# Mus musculus Sodium/bile acid cotransporter 5 (Slc10a5) [Q5PT54]

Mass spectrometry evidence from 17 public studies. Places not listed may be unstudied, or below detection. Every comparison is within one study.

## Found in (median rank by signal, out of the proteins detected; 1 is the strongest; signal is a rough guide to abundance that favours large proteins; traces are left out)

- hepatocytes | no. 3600 of 7100 (2 studies, 2600 to 4700)
- liver | no. 4200 of 7200 (13 studies, middle half 3700 to 4700)
- kidney | no. 7300 of 11000 (1 study)

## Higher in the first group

- p62 T352A knock-in vs p62 wild type, both with hepatocyte Atg7 knockout — cytoplasmic fraction of livers from 3-month-old C57BL/6 mice — 2.2-fold

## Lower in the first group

- hepatocyte Tsc1 knockout with RagA GTP vs wild type — livers of adult female mice after 24 h fasting — 1.6-fold (n=4)
- liver-specific Lonp1 knockout vs wild type — liver of mice — 2.5-fold (n=3)
- hepatocyte-specific Atg7 knockout vs control — cytoplasmic fraction of livers from 3-month-old C57BL/6 mice — 2.2-fold
- high-fat diet vs normal chow diet — liver of mice — 1.5-fold (n=8)

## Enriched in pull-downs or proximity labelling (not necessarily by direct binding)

- LysoTag (L+) lysosome IP vs control (L-) IP — lysosome immunoprecipitates from liver of adult mice — 79-fold (n=3)

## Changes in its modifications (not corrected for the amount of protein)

- T82 O-GalNAc glycosylation (Q5PT54): Galnt3 knockout vs wild type — submandibular gland of six-month-old male mice — 1.4-fold lower (n=2)